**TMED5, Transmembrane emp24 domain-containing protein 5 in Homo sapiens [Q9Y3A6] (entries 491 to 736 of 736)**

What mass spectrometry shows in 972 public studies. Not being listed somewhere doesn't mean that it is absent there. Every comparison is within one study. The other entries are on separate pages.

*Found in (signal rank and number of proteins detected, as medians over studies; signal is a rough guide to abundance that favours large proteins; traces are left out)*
- anterior lens capsule [rank 2900 of 5500 (1 study)]
- NCI-H929 cells [rank 3700 of 8500 (1 study)]
- HSMM-C3 cells [rank 2600 of 4100 (1 study)]
- ovarian carcinoma [rank 2600 of 4400 (1 study)]
- NALM-6 cells [rank 3600 of 8100 (1 study)]
- Caco-2 cells (Homo sapiens with Severe acute respiratory syndrome coronavirus 2) [rank 2900 of 5200 (3 studies, 2000 to 2900)]
- iPSC-derived myoblasts [rank 3000 of 5700 (1 study)]
- iPSC-derived retinal pigment epithelium [rank 3500 of 7600 (1 study)]
- hTERT RPE-1 cells [rank 3500 of 7800 (2 studies, 3200 to 3900)]
- induced neurons [rank 3300 of 6700 (4 studies, 2100 to 4900)]
- bronchial epithelial cells (Homo sapiens with Severe acute respiratory syndrome-related coronavirus) [rank 3000 of 5400 (1 study)]
- HUVEC-CS cells [rank 3100 of 5900 (1 study)]
- SNU-423 cells [rank 3300 of 6600 (1 study)]
- fibroblasts (Homo sapiens with human cytomegalovirus) [rank 3300 of 6600 (1 study)]
- cerebral organoids [rank 3300 of 6800 (5 studies, 1500 to 4900)]
- A431/CCKBR cells [rank 2400 of 3500 (1 study)]
- CD34+ bone marrow cells [rank 2600 of 4100 (1 study)]
- WM239A cells [rank 3500 of 7200 (1 study)]
- SK-OV-3 cells [rank 2800 of 4800 (1 study)]
- 1BR3-hTERT cells [rank 3500 of 7400 (1 study)]
- HFFF-TERT fibroblasts [rank 3400 of 6900 (2 studies, 2900 to 4000)]
- HFFF-TERT fibroblasts (Homo sapiens with Vaccinia virus) [rank 3500 of 6900 (2 studies, 3000 to 3900)]
- KM12L4a cells [rank 3100 of 5600 (1 study)]
- GP2d cells [rank 3300 of 6200 (1 study)]
- ChiPS4 cells [rank 2600 of 3900 (1 study)]
- bronchial epithelial cells (Homo sapiens with Severe acute respiratory syndrome coronavirus 2) [rank 3100 of 5400 (1 study)]
- fibroblasts (Homo sapiens with Murine respirovirus) [rank 3600 of 7300 (1 study)]
- ERα-CALUX cells [rank 2900 of 4700 (1 study)]
- OCI-AML3 cells [rank 2800 of 4300 (3 studies, 1800 to 3100)]
- Panc 10.05 cells [rank 3200 of 5500 (1 study)]
- HL-60 cells [rank 3200 of 5700 (3 studies, 1000 to 3600)]
- mesenchymal stem cells [rank 3000 of 4800 (4 studies, 700 to 4300)]
- HLE-B3 cells [rank 2900 of 4600 (1 study)]
- cervical squamous cell carcinoma cells [rank 3400 of 6300 (1 study)]
- iPSC-derived cortical neurons [rank 3200 of 5500 (2 studies, 2600 to 3800)]
- RCC4 cells [rank 3500 of 6300 (1 study)]
- A549-ACE2 cells [rank 3400 of 5700 (3 studies, 2000 to 3900)]
- foreskin fibroblasts [rank 3200 of 5100 (2 studies, 1500 to 4900)]
- cortical organoids [rank 3100 of 4800 (1 study)]
- EGI-1 cells [rank 3500 of 5800 (1 study)]
- embryoid bodies [rank 3100 of 4700 (1 study)]
- A549-ACE2 cells (Homo sapiens with Severe acute respiratory syndrome-related coronavirus) [rank 3500 of 5700 (1 study)]
- kidney tubulointerstitium [rank 3800 of 6800 (1 study)]
- peripheral blood mononuclear cells [rank 3600 of 6300 (3 studies, 950 to 4100)]
- heart left ventricle [rank 3800 of 6800 (2 studies)]
- A549 cells (Homo sapiens with Human adenovirus C serotype 5) [rank 3500 of 5600 (1 study)]
- LNCaP AI cells [rank 3800 of 6700 (1 study)]
- MOLT-4 cells [rank 3600 of 6100 (1 study)]
- ovarian clear cell carcinoma cells [rank 3700 of 6100 (1 study)]
- stem cell-derived cerebral organoids [rank 3500 of 5600 (1 study)]
- CaOV3 cells [rank 3300 of 5000 (1 study)]
- H4 cells [rank 3400 of 5100 (1 study)]
- SK-MEL-28 cells [rank 4900 of 11000 (1 study)]
- BT40 cells [rank 3200 of 4600 (1 study)]
- A549-ACE2 cells (Homo sapiens with Severe acute respiratory syndrome coronavirus 2) [rank 3600 of 5700 (3 studies, 2000 to 4000)]
- brain organoids (Homo sapiens with Oropouche virus) [rank 3400 of 5200 (1 study)]
- D283 Med cells [rank 4700 of 9600 (1 study)]
- SK-N-BE(2) cells (Homo sapiens with Human alphaherpesvirus 3) [rank 3600 of 5600 (1 study)]
- SK-BR-3 cells [rank 3600 of 5600 (3 studies, 1700 to 3900)]
- OCI-Ly1 cells [rank 4400 of 7900 (1 study)]
- BJ-5ta cells [rank 4000 of 6400 (1 study)]
- GSC456 glioblastoma stem cells [rank 4200 of 7000 (1 study)]
- KBM-7 cells [rank 4400 of 7500 (1 study)]
- embryonic stem cells [rank 4300 of 7200 (3 studies, 1900 to 4800)]
- HaCaT cells (Homo sapiens with Human alphaherpesvirus 1) [rank 4300 of 6600 (1 study)]
- RC-K8 cells [rank 4700 of 7800 (1 study)]
- pancreatic neuroendocrine neoplasm [rank 4600 of 7000 (1 study)]
- Mast97 cells [rank 5300 of 8700 (1 study)]
- metastatic pancreatic ductal adenocarcinoma tumor [rank 4700 of 7000 (1 study)]
- Ewing sarcoma cells [rank 4900 of 7300 (1 study)]
- MAST109 cells [rank 5400 of 8700 (1 study)]
- urothelial cells [rank 5200 of 7500 (1 study)]
- urothelial cells (Homo sapiens with BK polyomavirus) [rank 5200 of 7500 (1 study)]
- KCNR cells [rank 5700 of 8700 (1 study)]
- lentoid bodies [rank 5700 of 8700 (1 study)]
- prefrontal cortex [rank 5900 of 8500 (1 study)]

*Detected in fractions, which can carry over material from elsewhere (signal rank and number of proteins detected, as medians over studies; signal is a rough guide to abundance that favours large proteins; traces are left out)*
- A549 cells, early endosomes (Homo sapiens with Influenza A virus) [rank 140 of 7400 (1 study)]
- IMR-90 cells, soluble fraction [rank 190 of 7100 (1 study)]
- IMR-5 cells, plasma membrane [rank 210 of 4500 (1 study)]
- THP-1 macrophages, lipid droplets [rank 140 of 1600 (1 study)]
- HEK293T cells, SEC61b-positive ER membrane vesicles [rank 160 of 1700 (1 study)]
- NB-EBC1 cells, plasma membrane [rank 290 of 5000 (1 study)]
- A549 cells, late endosomes (Homo sapiens with Influenza A virus) [rank 360 of 7200 (1 study)]
- lung, extracellular vesicles [rank 190 of 1800 (1 study)]
- Kelly cells, plasma membrane [rank 260 of 3400 (1 study)]
- ARPE-19 cells, late endosomes [rank 240 of 2400 (1 study)]
- HEK293T cells, REEP5-positive ER membrane vesicles [rank 330 of 3700 (1 study)]
- ARPE-19 cells, early endosomes [rank 300 of 2600 (1 study)]
- NGP cells, plasma membrane [rank 440 of 5500 (1 study)]
- SK-N-AS cells, plasma membrane [rank 400 of 4400 (1 study)]
- SK-N-BE(2)-C cells, plasma membrane [rank 440 of 4900 (1 study)]
- IMR-90 cells, insoluble fraction [rank 650 of 7300 (1 study)]
- Ewing sarcoma xenograft tumors, plasma membrane (Homo sapiens with Mus musculus) [rank 340 of 1800 (1 study)]
- lung adenocarcinoma cell lines, membranes [rank 410 of 2200 (1 study)]
- P493-6 cells, membranes [rank 470 of 2700 (1 study)]
- SHEP21N cells, membranes [rank 540 of 3200 (1 study)]
- SH-SY5Y cells, plasma membrane [rank 670 of 4600 (1 study)]
- HEK293F cells, microsomes [rank 590 of 3500 (1 study)]
- engineered vascular tissue, soluble extract [rank 930 of 8100 (1 study)]
- NBL-S cells, plasma membrane [rank 760 of 4800 (1 study)]
- NLF cells, plasma membrane [rank 740 of 4300 (1 study)]
- ascites, extracellular vesicles [rank 620 of 2900 (1 study)]
- HEK293T cells, mitochondria [rank 630 of 2800 (2 studies, 600 to 660)]
- engineered vascular tissue, ECM-enriched extract (guanidine) [rank 1100 of 7800 (1 study)]
- 16HBE14o- cells, microvesicles [rank 750 of 3800 (1 study)]
- virions (Zaire ebolavirus with Homo sapiens) [rank 710 of 3300 (1 study)]
- liver, microsomes [rank 780 of 3800 (1 study)]
- Caco-2 cells, membranes [rank 660 of 2600 (1 study)]
- NCI-H358 cells in decellularized lung scaffold, extracellular matrix extract (Homo sapiens with Rattus norvegicus) [rank 720 of 3000 (1 study)]
- PNT2 cells, membranes [rank 730 of 3000 (1 study)]
- pancreatic cancer cell lines, nucleus [rank 720 of 2800 (1 study)]
- N/TERT keratinocytes, cell surface [rank 730 of 2800 (1 study)]
- umbilical vein endothelial cells, mitochondria [rank 760 of 2900 (1 study)]
- induced pluripotent stem cells, mitochondria-enriched membranes [rank 870 of 3300 (1 study)]
- metastatic melanoma tissue, extracellular vesicles [rank 1200 of 6000 (1 study)]
- neuroblastoma xenograft, plasma membrane [rank 1000 of 4300 (1 study)]
- BEAS-2B cells, cytoplasm [rank 1000 of 3800 (1 study)]
- glioblastoma cells, mitochondria-associated membranes [rank 1500 of 7500 (1 study)]
- iPSC-derived cardiac fibroblast matrix, decellularized extracellular matrix [rank 1400 of 5700 (1 study)]
- HEK293T cells, microsomes [rank 1500 of 6400 (1 study)]
- fibroblasts, organelles [rank 1600 of 6700 (1 study)]
- foreskin fibroblasts, cytoplasm [rank 1500 of 5900 (1 study)]
- fibroblasts, organelles (Homo sapiens with Murine respirovirus) [rank 1600 of 6700 (1 study)]

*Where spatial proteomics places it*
- endoplasmic reticulum [Flp-In 293 cells, MRC-5 cells, fibroblasts, HFFF2 cells, THP-1 cells, iNeurons, A549 cells]

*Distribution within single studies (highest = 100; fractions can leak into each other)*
- biliary tract cancer cell lines 100, endometrium cancer cell lines 71, liver cancer cell lines 63, lung cancer cell lines 62, down to haematopoietic and lymphoid cancer cell lines 39
- hCMEC/D3 cells crude membranes 100, hCMEC/D3 cells plasma membrane 69, HBMEC/ciB cells crude membranes 60, HBMEC/ciB cells plasma membrane 40
- hepatocytes 100, hepatic stellate cells 28, Kupffer cells 27, liver sinusoidal endothelial cells 13
- HL-60 cells 100, ME-1 cells 86, Kasumi-1 cells 56, SD-1 cells 54, down to U-937 cells 18
- SK-MEL-3 cells 100, RPMI-7951 cells 70, SH-4 cells 67, G-361 cells 49, down to A375 cells 38
- KYSE-270 cells 100, SU.86.86 cells 94, COR-L24 cells 86, TT cells 31
- foreskin fibroblasts 100, 2102Ep cells 56, embryonic stem cells 34
- iPSC-derived endothelial cells 100, HUVEC 96, induced pluripotent stem cells 45
- fractions of trophectoderm stem cells: nanovesicles 100, whole 33
- HepG2 cells 100, PLC/PRF/5 cells 94, Hep3B cells 78, Huh7 cells 71, down to HLE cells 27
- A431 cells 100, BLM cells 53, MCF7 cells 38, LPS141 cells 33, down to K562 cells 19
- HPAC cells 100, PANC-1 cells 67, Panc 10.05 cells 47, MIA PaCa-2 cells 36, down to SW1990 cells 6
- NOMO-1 cells 100, K562 cells 51, MOLM-16 cells 41
- MCF10A cells 100, MDA-MB-231 cells 62, BT-549 cells 47
- fractions of HEK293T cells: REEP5-positive ER membrane vesicles 100, microsomes 19, whole 5
- fractions of HEK293T cells: SEC61b-positive ER membrane vesicles 100, microsomes 23, whole 7
- fractions of MDA-MB-231 cells: motile vesicles 100, large extracellular vesicles 81, blebbisomes 42, small extracellular vesicles 5

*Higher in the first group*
- 6 Gy irradiation (48 h) vs untreated, in PBRM1 knockout cells [human 1BR3-hTERT immortalized fibroblasts]: 1.3-fold (n=2)
- adrenocortical tumour vs normal adrenal tissue [adrenal gland tissue from children]: 1.5-fold (n=32)
- osteogenic induction for 14 days vs growth medium (day 0), mock control cells [human ASC/TERT1 adipose-derived mesenchymal stem cells carrying an empty vector]: 1.6-fold (n=3)
- HIV-1 and SARS-CoV-2 co-infection vs mock [primary human brain astrocytes cultured from healthy cortical tissue]: 1.5-fold (n=3)
- 24 h after induction vs uninduced, both DMSO vehicle [chromatin fraction of human BLaER1 cells]: 1.9-fold (n=3)
- adipogenic differentiation (14 days) vs undifferentiated [human bone marrow-derived mesenchymal stromal cells expanded in culture]: 2-fold (n=5)
- covalent PIN1 inhibitor CL41 vs DMSO [cultured human cells]: 1.5-fold (n=2)
- covalent PIN1 inhibitor CL71 vs DMSO [cultured human cells]: 1.4-fold (n=2)
- rosiglitazone vs solvent control [adipocytes differentiated in culture from stromal vascular fraction cells of human subcutaneous adipose tissue]: 1.8-fold (n=7)
- embryoid body differentiation vs undifferentiated stem cells [embryoid bodies differentiated from human HS980 embryonic stem cells vs human HS980 embryonic stem cells]: 1.6-fold (n=3)
- Barrett's esophagus vs normal esophagus [esophageal biopsies from humans]: 1.6-fold (n=5)
- YRDC knockdown vs control knockdown, both in high threonine medium [human GSC456 glioblastoma stem cells]: 1.4-fold (n=4)
- E326K GCase overexpression vs empty vector [human Flp-In T-REx HEK293 cells inducibly expressing V5-FLAG-tagged GCase or empty vector]: 1.3-fold (n=2)
- MG132 vs DMSO in complete medium [human HEK293T cells]: 2.3-fold (n=4)
- MG132 vs DMSO in cysteine-free medium [human HEK293T cells]: 5.2-fold (n=4)
- MLN4924 vs DMSO in cysteine-free medium [human HEK293T cells]: 3-fold (n=4)
- serum-free substitute vs fetal bovine serum at seeding, 1 week culture [3D spheroids of primary human hepatocytes]: 1.5-fold (n=4)
- HK83 Δhcp vs wild-type HK83, both with A. actinomycetemcomitans JP2 [immortalized human gingival keratinocyte HGEK-16 cells]: 2.6-fold (n=6)
- Torin2 (24 h) vs DMSO [human HMC3 microglial cells]: 1.7-fold (n=3)
- MERS-CoV infection (24 h) vs mock [human Huh7 hepatoma cells]: 1.4-fold (n=3)
- replicative senescent vs proliferative, both ATP-supplemented [NP-40-insoluble fraction of human IMR90 lung fibroblasts]: 1.6-fold (n=4)
- induced hepatocytes vs iPSCs, both control [induced hepatocytes differentiated from human iPSCs in culture vs human induced pluripotent stem cells]: 2.1-fold (n=5)
- day 8 vs day 0 of neuronal differentiation [H9 human embryonic stem cells differentiating into induced neurons by NGN2 induction]: 1.3-fold (n=2)
- day 10 vs day 0 of neuronal differentiation [H9 human embryonic stem cells differentiating into induced neurons by NGN2 induction]: 1.4-fold (n=2)
- day 12 vs day 0 of neuronal differentiation [H9 human embryonic stem cells differentiating into induced neurons by NGN2 induction]: 1.4-fold (n=2)
- day 60 vs day 5 of maturation, cTnC D65A mutant [human iPSC-derived cardiomyocytes]: 4.7-fold (n=3)
- iPSC-derived endothelial cells (day 21) vs undifferentiated iPSCs [human iPSC-derived endothelial cells vs human induced pluripotent stem cells]: 2.3-fold (n=3)
- day 17 of differentiation vs day 0 [human induced pluripotent stem cells differentiated into keratinocytes in culture]: 2.2-fold (n=5)
- day 3 of neuronal differentiation vs undifferentiated iPSCs [human KOLF2.1J iPSCs differentiated into neurons in culture]: 1.9-fold (n=5)
- day 10 of neuronal differentiation vs undifferentiated iPSCs [human KOLF2.1J iPSCs differentiated into neurons in culture]: 1.5-fold (n=5)
- day 14 of neuronal differentiation vs undifferentiated iPSCs [human KOLF2.1J iPSCs differentiated into neurons in culture]: 1.9-fold (n=5)
- day 5 vs day 0 of doxycycline-induced NGN3 differentiation [human NGN3-inducible iPSC-derived neurons (NGN3m line) differentiated in culture]: 2.2-fold (n=3)
- day 5 vs day 3 of doxycycline-induced NGN3 differentiation [human NGN3-inducible iPSC-derived neurons (NGN3m line) differentiated in culture]: 1.6-fold (n=3)
- day 4 of differentiation vs day 0 iPSCs [human Ff-I01 iPSCs differentiated into hepatocyte-like cells in 2D culture]: 2-fold (n=2)
- day 7 of differentiation vs day 0 iPSCs [human Ff-I01 iPSCs differentiated into hepatocyte-like cells in 2D culture]: 2-fold (n=3)
- day 9 of differentiation vs day 0 iPSCs [human Ff-I01 iPSCs differentiated into hepatocyte-like cells in 2D culture]: 1.8-fold (n=3)
- day 11 of differentiation vs day 0 iPSCs [human Ff-I01 iPSCs differentiated into hepatocyte-like cells in 2D culture]: 2.1-fold (n=3); this study has 3 more such comparisons
- apical-out suspension culture vs Matrigel culture, both in differentiation medium for 6 days [human jejunal enteroids derived from adult stem cells]: 2-fold (n=4)
- ATP6V1E1 knockdown vs non-targeting control [lysosomes isolated by Lyso-IP from human K562 CRISPRi cells (total lysosomal extract)]: 1.6-fold (n=3)
- imatinib-resistant ImR vs parental K562, both drug-free [human K562 chronic myeloid leukemia cells and their imatinib-resistant derivative ImR]: 1.7-fold (n=4)
- hepatocellular carcinoma vs intrahepatic cholangiocarcinoma on normal liver [fresh-frozen tumour tissue from patients with liver or bile duct cancers]: 2.6-fold (n=6)
- 10 nM R1881 vs ethanol vehicle [human LNCaP cells grown in charcoal-stripped serum medium]: 2-fold (n=3)
- compound T (48 h) vs DMSO [human LNCaP cells]: 2-fold (n=3)
- CL1-5 cell line vs CL1-0 cell line [membrane proteins from human lung adenocarcinoma cell lines]: 1.6-fold (n=3)
- STARD7 shRNA knockdown vs control shRNA [human MCF7 breast cancer cells]: 1.5-fold (n=3)
- palbociclib (7 days) vs DMSO, in serum-containing medium [human MDA-MB-231 breast cancer cells]: 1.9-fold (n=2)
- palbociclib (7 days) vs DMSO, serum-free medium for the last 24 h [human MDA-MB-231 breast cancer cells]: 1.9-fold (n=3)
- day 59 duct-like organoids vs day 13 pancreatic progenitors [pancreatic cells differentiated in vitro from human embryonic stem cell line HUES8]: 1.8-fold (n=3)
- 500 nM brequinar (7 days) vs DMSO [human PaTu-8902 pancreatic cancer cells]: 1.4-fold (n=3)
- 5 uM brequinar (7 days) vs DMSO [human PaTu-8902 pancreatic cancer cells]: 1.6-fold (n=3)
- compound T (48 h) vs DMSO [human PC3 cells]: 1.7-fold (n=3)
- 10 µM TBBPA vs DMSO (8 days) [in vitro differentiated human SGBS adipocytes]: 1.9-fold (n=4)
- 10 µM TCBPA vs DMSO (8 days) [in vitro differentiated human SGBS adipocytes]: 1.6-fold (n=4)
- retinoic acid in 10% FBS for 6 days vs undifferentiated [human SH-SY5Y neuroblastoma cells]: 1.8-fold (n=3)
- retinoic acid then retinoic acid plus TPA in 10% FBS for 6 days vs undifferentiated [human SH-SY5Y neuroblastoma cells]: 1.6-fold (n=3)
- retinoic acid in 3% FBS for 6 days vs undifferentiated [human SH-SY5Y neuroblastoma cells]: 1.6-fold (n=3)
- retinoic acid then retinoic acid plus TPA in 3% FBS for 6 days vs undifferentiated [human SH-SY5Y neuroblastoma cells]: 1.6-fold (n=3)
- differentiation for 10 days vs undifferentiated, wild type [human SH-SY5Y neuroblastoma cells]: 1.9-fold (n=3)
- 2 days after wounding vs 1 day after wounding [full-thickness skin biopsies from leg wounds of healthy older adults]: 1.8-fold (n=14)
- 7 days after wounding vs 1 day after wounding [full-thickness skin biopsies from leg wounds of healthy older adults]: 1.4-fold (n=14)
- 20 nm ammonium gold nanoparticles (15 µg/mL, 24 h) vs untreated [undifferentiated human THP-1 monocytic cells]: 1.5-fold (n=3)
- PMA-differentiated M0 macrophages vs undifferentiated THP-1 monocytes [PMA-differentiated human THP-1 macrophages vs human THP-1 cells]: 3.3-fold (n=3)
- 2% DMSO vs N2B27 medium without DMSO [human naive pluripotent stem cells differentiated in 2D culture toward trophectoderm]: 1.5-fold
- prostratin vs untreated [human U1 promonocytic cells latently infected with HIV-1]: 1.4-fold (n=3)
- DON plus prostratin vs untreated [human U937 promonocytic cells]: 1.4-fold (n=3)
- etoposide-resistant WERI-ETOR vs parental WERI-RB1 [human WERI-RB1 retinoblastoma cells]: 2.2-fold (n=5)

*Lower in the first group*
- BT-549 triple-negative breast cancer cells vs non-tumorigenic MCF-10A cells [human BT-549 breast cancer cells vs human MCF-10A breast epithelial cells]: 2-fold (n=9)
- Plasmax vs DMEM culture medium [human CRL-1620 brain cancer cells]: quantified only in DMEM (n=3)
- Torin vs DMSO [cultured human cells (FamC set)]: 1.5-fold (n=4)
- 120 days of differentiation vs undifferentiated stem cells [human neocortex-derived neuroepithelial stem cell cultures]: 1.7-fold (n=2)
- invasive carcinoma vs FOXJ1-negative epithelium [laser-microdissected epithelial cells from human fallopian tube lesions and high-grade serous carcinoma]: 1.7-fold (n=6)
- chronic BRAF-inhibitor resistant vs parental, both DMSO-treated [human K029A melanoma cells]: 1.4-fold (n=3)
- day 34 vs day 22 of differentiation [kidney organoids differentiated from human induced pluripotent stem cells]: 1.7-fold (n=3)
- large cell neuroendocrine carcinoma vs adenocarcinoma [early-stage non-small cell lung cancer tumours]: 1.3-fold (n=10)
- MDA-MB-231 triple-negative breast cancer cells vs non-tumorigenic MCF-10A cells [human MDA-MB-231 breast cancer cells vs human MCF-10A breast epithelial cells]: 1.6-fold (n=9)
- pancreatoblastoma vs normal [formalin-fixed paraffin-embedded pancreas tissue from people]: 2.1-fold (n=9)
- pancreatic ductal adenocarcinoma vs normal [formalin-fixed paraffin-embedded pancreas tissue from people]: 2.1-fold (n=9)
- 48 h after enzymatic dissociation vs undissociated monolayer [human induced pluripotent stem cell-derived retinal pigment epithelium monolayers]: 1.3-fold (n=3)
- H2O2 (60 min) vs untreated [chromatin fraction of human U2OS cells]: 1.6-fold (n=4)
- reconditioning with whole blood vs decellularized [tissue-engineered human veins]: 1.5-fold (n=15)

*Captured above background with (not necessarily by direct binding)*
- CD47 pull-down vs control vector [anti-HA pull-downs from human glioblastoma cells]: 3.3-fold (n=3)
- FAME immunoprecipitation vs negative control immunoprecipitation [immunoprecipitates from human HEK293 cells expressing mouse FAME]: 3.6-fold (n=6)
- hydroxylamine-treated (S-palmitoylated protein enrichment) vs no hydroxylamine control [acyl-biotin exchange streptavidin pull-downs from human HEK293 cells]: quantified only in hydroxylamine (n=4)
- FICD-FLAG pull-down vs untagged FICD control [anti-FLAG pull-downs from human HEK293T cells co-expressing FICD and PLD3]: 6.4-fold (n=3)
- EMC1-myc (Bpa variants) pull-down vs empty vector control [anti-myc pull-downs from human HEK293T cells]: 15-fold (n=4)
- MCP-BEL1-VP16x2 pull-down vs unfused MCP pull-down [anti-FLAG pull-downs from human HEK293T cells expressing dCas9 and a CXCR4-targeting gRNA]: quantified only in BEL1-VP16x2 (n=4)
- MCP-VP16x2-BEL1 pull-down vs unfused MCP pull-down [anti-FLAG pull-downs from human HEK293T cells expressing dCas9 and a CXCR4-targeting gRNA]: quantified only in VP16x2-BEL1 (n=4)

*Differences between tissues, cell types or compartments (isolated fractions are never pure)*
- late vs early endosomes, infected without amphotericin B [Homo sapiens A549 cells]: 2-fold lower (n=3)
- adipocyte-fraction EVs vs stromal vascular fraction EVs [Homo sapiens extracellular vesicles]: 1.7-fold higher (n=11)
- density fraction 4 (endo-lysosomal-enriched EVs) vs fraction 1 (plasma membrane-enriched EVs) [extracellular vesicles isolated by density gradient from postmortem brain tissue of individuals with Alzheimer's disease]: 3.1-fold higher (n=8)
- density fraction 7 (mitochondria-enriched EVs) vs fraction 4 (endo-lysosomal-enriched EVs) [extracellular vesicles isolated by density gradient from postmortem brain tissue of individuals with Alzheimer's disease]: 2-fold higher (n=8)
- membrane/organelle fraction vs cytosol, resting cells [Homo sapiens CD4+ T cells]: 4.5-fold higher (n=3)
- nucleus vs cytoplasm in mock-infected cells [Homo sapiens cultured cells]: 8.2-fold lower (n=4)
- embryonic stem cells vs foreskin fibroblasts [Homo sapiens]: 2.8-fold lower (n=3)
- HBMEC/ciB vs hCMEC/D3 plasma membrane [Homo sapiens plasma membrane]: 1.7-fold lower (n=3)
- microsomes vs cell lysate [human HEK293T cells expressing cleavable epitope-tagged REEP5]: 3.4-fold higher (n=3)
- microsomes vs cell lysate [human HEK293T cells expressing cleavable epitope-tagged SEC61b]: 2.9-fold higher (n=3)
- hepatic stellate cells vs hepatocytes [Homo sapiens]: 3-fold lower (n=3)
- HepG2 cells vs PH5CH hepatocytes [Homo sapiens]: 3.2-fold higher (n=3)
- HUVECs vs iPSCs [Homo sapiens]: 2.1-fold higher (n=3)
- neurites vs somata, wild-type ZNF804A [Homo sapiens iPSC-derived cortical neurons]: 2.1-fold lower (n=5)
- liver sinusoidal endothelial cells vs hepatocytes [Homo sapiens]: 6.3-fold lower (n=3)
- MoVes vs small EVs [extracellular vesicles from human MDA-MB-231 breast cancer cells]: 19-fold higher (n=3)
- extruded nanovesicles vs whole cell lysate [Homo sapiens trophectoderm stem cells]: 2.4-fold higher (n=5)